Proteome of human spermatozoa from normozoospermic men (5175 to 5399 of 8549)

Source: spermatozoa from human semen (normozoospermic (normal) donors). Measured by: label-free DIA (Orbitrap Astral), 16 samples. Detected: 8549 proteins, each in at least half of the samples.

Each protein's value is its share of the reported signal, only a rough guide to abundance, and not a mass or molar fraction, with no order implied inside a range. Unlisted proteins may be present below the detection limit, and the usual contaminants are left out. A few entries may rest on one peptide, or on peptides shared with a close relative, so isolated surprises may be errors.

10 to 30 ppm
Acyl-coenzyme A thioesterase 11 (ACOT11); Peroxisomal succinyl-coenzyme A thioesterase (ACOT4); Tartrate-resistant acid phosphatase type 5 (ACP5); Acylphosphatase-1 (ACYP1); AarF domain-containing protein kinase 1 (ADCK1); N(4)-(beta-N-acetylglucosaminyl)-L-asparaginase (AGA); Agouti-related protein (AGRP); Androgen-induced gene 1 protein (AIG1); E3 ubiquitin-protein ligase AMFR (AMFR); Angiogenin (ANG); Ankyrin repeat and LEM domain-containing protein 2 (ANKLE2); Putative ankyrin repeat domain-containing protein 26-like protein (ANKRD26P1); Rho guanine nucleotide exchange factor 11 (ARHGEF11); Rho guanine nucleotide exchange factor 2 (ARHGEF2); Arf-GAP with SH3 domain, ANK repeat and PH domain-containing protein 2 (ASAP2); Probable phospholipid-transporting ATPase IIA (ATP9A); Beta-1,4-galactosyltransferase 4 (B4GALT4).
Beclin-1 (BECN1); Polycomb complex protein BMI-1 (BMI1); Bystin (BYSL); Complement C1q tumor necrosis factor-related protein 1 (C1QTNF1); Uncharacterized protein C3orf22 (C3orf22); Calcium-dependent secretion activator 1 (CADPS); Calreticulin-3 (CALR3); Calcium/calmodulin-dependent protein kinase type II subunit gamma (CAMK2G); Caspase-4 (CASP4); Coiled-coil domain-containing protein 22 (CCDC22); Protein Daple (CCDC88C); Serine/threonine-protein kinase MRCK gamma (CDC42BPG); Cerebellar degeneration-related protein 2 (CDR2); CMT1A duplicated region transcript 4 protein (CDRT4); Phosphatidate cytidylyltransferase 2 (CDS2); Calcineurin B homologous protein 1 (CHP1); Protein CIMAP1D (CIMAP1D).
Ciliary microtubule inner protein 6 (CIMIP6); Protein CIP2A (CIP2A); H(+)/Cl(-) exchange transporter 3 (CLCN3); Calsyntenin-2 (CLSTN2); CCR4-NOT transcription complex subunit 2 (CNOT2); Cytochrome c oxidase subunit 7B2, mitochondrial (COX7B2); Cornulin (CRNN); Sterol 26-hydroxylase, mitochondrial (CYP27A1); DDB1- and CUL4-associated factor 8-like protein 2 (DCAF8L2); Deoxycytidine kinase (DCK); mRNA-decapping enzyme 1A (DCP1A); m7GpppX diphosphatase (DCPS); Probable ATP-dependent RNA helicase DDX41 (DDX41); Density-regulated protein (DENR); Desumoylating isopeptidase 1 (DESI1); Deuterosome assembly protein 1 (DEUP1); Deoxyhypusine synthase (DHPS).
DnaJ homolog subfamily C member 14 (DNAJC14); Mitochondrial import inner membrane translocase subunit TIM14 (DNAJC19); Dedicator of cytokinesis protein 11 (DOCK11); Diphthine methyl ester synthase (DPH5); Dipeptidyl peptidase 9 (DPP9); Protein C-mannosyl-transferase DPY19L3 (DPY19L3); Dual specificity protein phosphatase 22 (DUSP22); Segment polarity protein dishevelled homolog DVL-1 (DVL1); DPY30 domain-containing protein 2 (DYDC2); Protein ecdysoneless homolog (ECD); ER membrane protein complex subunit 10 (EMC10); Band 4.1-like protein 1 (EPB41L1); Mammalian ependymin-related protein 1 (EPDR1); Glutamate-rich protein 6 (ERICH6); RNA-binding protein EWS (EWSR1); Fas apoptotic inhibitory molecule 1 (FAIM); Protein FAM136A (FAM136A).
Protein FAM186A (FAM186A); F-box/LRR-repeat protein 15 (FBXL15); Fermitin family homolog 2 (FERMT2); FYVE, RhoGEF and PH domain-containing protein 4 (FGD4); Fibrinogen gamma chain (FGG); FYVE and coiled-coil domain-containing protein 1 (FYCO1); Polypeptide N-acetylgalactosaminyltransferase 12 (GALNT12); Glucose-induced degradation protein 4 homolog (GID4); Glypican-3 (GPC3); GPN-loop GTPase 1 (GPN1); G-protein coupled receptor family C group 5 member B (GPRC5B); Glutathione peroxidase 3 (GPX3); GRIP1-associated protein 1 (GRIPAP1); G-rich sequence factor 1 (GRSF1); Very-long-chain (3R)-3-hydroxyacyl-CoA dehydratase 2 (HACD2); Tyrosine-protein kinase HCK (HCK); Protein HEATR9 (HEATR9).
Heparan sulfate 2-O-sulfotransferase 1 (HS2ST1); 11-beta-hydroxysteroid dehydrogenase type 2 (HSD11B2); Heat shock protein HSP 90-alpha A2 (HSP90AA2P); Isoamyl acetate-hydrolyzing esterase 1 homolog (IAH1); Alpha-L-iduronidase (IDUA); Insulin-like growth factor-binding protein 5 (IGFBP5); Interleukin enhancer-binding factor 3 (ILF3); Immunoglobulin J chain (JCHAIN); Bifunctional peptidase and (3S)-lysyl hydroxylase JMJD7 (JMJD7); Ragulator complex protein LAMTOR2 (LAMTOR2); Galectin-8 (LGALS8); Leucine-rich repeat and immunoglobulin-like domain-containing nogo receptor-interacting protein 1 (LINGO1); Leucine-rich repeat-containing protein 28 (LRRC28); Leucine-rich repeat flightless-interacting protein 1 (LRRFIP1); MAP kinase-activating death domain protein (MADD); Mitogen-activated protein kinase kinase kinase 6 (MAP3K6); Myoglobin (MB).
Calcium uniporter protein, mitochondrial (MCU); Protein MFI (MFI); Mitofusin-1 (MFN1); Myeloid leukemia factor 2 (MLF2); Membrane-spanning 4-domains subfamily A member 5 (MS4A5); Methylsterol monooxygenase 1 (MSMO1); Multivesicular body subunit 12A (MVB12A); N-alpha-acetyltransferase 30 (NAA30); Protein arginine methyltransferase NDUFAF7, mitochondrial (NDUFAF7); NADH dehydrogenase [ubiquinone] iron-sulfur protein 6, mitochondrial (NDUFS6); Adaptin ear-binding coat-associated protein 2 (NECAP2); Serine/threonine-protein kinase Nek4 (NEK4); NF-kappa-B inhibitor alpha (NFKBIA); NK-tumor recognition protein (NKTR); Nucleolar protein 56 (NOP56); Protein numb homolog (NUMB); 2-oxoglutarate and iron-dependent oxygenase domain-containing protein 3 (OGFOD3).
Origin recognition complex subunit 3 (ORC3); Oxysterol-binding protein-related protein 2 (OSBPL2); OTU domain-containing protein 7B (OTUD7B); Succinyl-CoA:3-ketoacid coenzyme A transferase 2, mitochondrial (OXCT2); Oxidoreductase-like domain-containing protein 1 (OXLD1); Bifunctional 3'-phosphoadenosine 5'-phosphosulfate synthase 1 (PAPSS1); Protein mono-ADP-ribosyltransferase PARP9 (PARP9); Phosducin-like protein 2 (PDCL2); 3',5'-cyclic-AMP phosphodiesterase 4D (PDE4D); High affinity cGMP-specific 3',5'-cyclic phosphodiesterase 9A (PDE9A); Phosphopentomutase (PGM2); E3 ubiquitin-protein ligase PHF7 (PHF7); Phosphatidylinositol N-acetylglucosaminyltransferase subunit H (PIGH); Phosphatidylserine decarboxylase proenzyme, mitochondrial (PISD); Pleckstrin homology domain-containing family A member 2 (PLEKHA2); GDP-fucose protein O-fucosyltransferase 1 (POFUT1); Liprin-alpha-1 (PPFIA1).
Inositol hexakisphosphate and diphosphoinositol-pentakisphosphate kinase 1 (PPIP5K1); Periplakin (PPL); E3 ubiquitin-protein ligase PPP1R11 (PPP1R11); Serine/threonine-protein phosphatase 2A 55 kDa regulatory subunit B delta isoform (PPP2R2D); Serine/threonine-protein phosphatase 4 regulatory subunit 3A (PPP4R3A); Pre-mRNA-processing factor 6 (PRPF6); PH and SEC7 domain-containing protein 2 (PSD2); Small ribosomal subunit protein mS39 (PTCD3); Pleiotrophin (PTN); Receptor-type tyrosine-protein phosphatase C (PTPRC); Glutaminyl-peptide cyclotransferase-like protein (QPCTL); Rab GTPase-activating protein 1-like (RABGAP1L); RNA-binding protein Raly (RALY); Ran-binding protein 3 (RANBP3); Rap guanine nucleotide exchange factor 2 (RAPGEF2); Histone-binding protein RBBP7 (RBBP7); Splicing factor 45 (RBM17).
RNA-binding motif protein, X-linked-like-2 (RBMXL2); Retinol-binding protein 1 (RBP1); Retinol dehydrogenase 13 (RDH13); RalBP1-associated Eps domain-containing protein 1 (REPS1); RIIa domain-containing protein 1 (RIIAD1); Serine/threonine-protein kinase RIO3 (RIOK3); Receptor-interacting serine/threonine-protein kinase 2 (RIPK2); RING finger protein 141 (RNF141); E3 ubiquitin-protein ligase RNF185 (RNF185); Protein fantom (RPGRIP1L); Ras-related protein R-Ras2 (RRAS2); RRP12-like protein (RRP12); RUN domain-containing protein 3A (RUNDC3A); Protein S100-A16 (S100A16); Scinderin (SCIN); Protein transport protein Sec61 subunit gamma (SEC61G); Histone-lysine N-methyltransferase SETD7 (SETD7).
Vesicle transport protein SFT2C (SFT2D3); Small glutamine-rich tetratricopeptide repeat-containing protein beta (SGTB); Sex hormone-binding globulin (SHBG); SHC-transforming protein 1 (SHC1); Monocarboxylate transporter 10 (SLC16A10); Solute carrier family 22 member 16 (SLC22A16); High affinity copper uptake protein 1 (SLC31A1); UDP-N-acetylglucosamine transporter (SLC35A3); UDP-sugar transporter protein SLC35A5 (SLC35A5); Band 3 anion transport protein (SLC4A1); Large neutral amino acids transporter small subunit 1 (SLC7A5); Structural maintenance of chromosomes protein 1B (SMC1B); Structural maintenance of chromosomes flexible hinge domain-containing protein 1 (SMCHD1); Sorting nexin-19 (SNX19); Spermatogenesis-associated protein 31A3 (SPATA31A3); Speedy protein E2B (SPDYE2B/SPDYE6/SPDYE2); Squalene monooxygenase (SQLE).
CMP-N-acetylneuraminate-beta-galactosamide-alpha-2,3-sialyltransferase 1 (ST3GAL1); Alpha-N-acetylgalactosaminide alpha-2,6-sialyltransferase 6 (ST6GALNAC6); Serine/threonine-protein kinase 3 (STK3); Serine/threonine-protein kinase 40 (STK40); CST complex subunit STN1 (STN1); Striatin-3 (STRN3); SUN domain-containing protein 2 (SUN2); Synaptotagmin-like protein 3 (SYTL3); Protein TANC2 (TANC2); Antigen peptide transporter 1 (TAP1); Tapasin-related protein (TAPBPL); Testis-expressed protein 13A (TEX13A); Metalloproteinase inhibitor 2 (TIMP2); Tight junction protein 1 (TJP1); TLC domain-containing protein 4 (TLCD4); Transmembrane protein 232 (TMEM232); Transmembrane protein 247 (TMEM247).
Tropomodulin-2 (TMOD2); Transmembrane protease serine 11B (TMPRSS11B); Non-receptor tyrosine-protein kinase TNK1 (TNK1); Mitochondrial import receptor subunit TOM70 (TOMM70); Tumor protein D52 (TPD52); Tumor protein D55 (TPD52L3); Trafficking protein particle complex subunit 2-like protein (TRAPPC2L); Tripartite motif-containing protein 55 (TRIM55); tRNA methyltransferase 10 homolog C (TRMT10C); tRNA (uracil-5-)-methyltransferase homolog A (TRMT2A); Ubiquitin domain-containing protein UBFD1 (UBFD1); E3 ubiquitin-protein ligase UBR2 (UBR2); Uridine-cytidine kinase 1 (UCK1); UL16-binding protein 2 (ULBP2); Serine/threonine-protein kinase VRK1 (VRK1); von Willebrand factor A domain-containing protein 8 (VWA8); Wings apart-like protein homolog (WAPL).
WD repeat-containing protein 38 (WDR38); Protein Wnt-5a (WNT5A); 3'-5' RNA helicase YTHDC2 (YTHDC2); Palmitoyltransferase ZDHHC11 (ZDHHC11).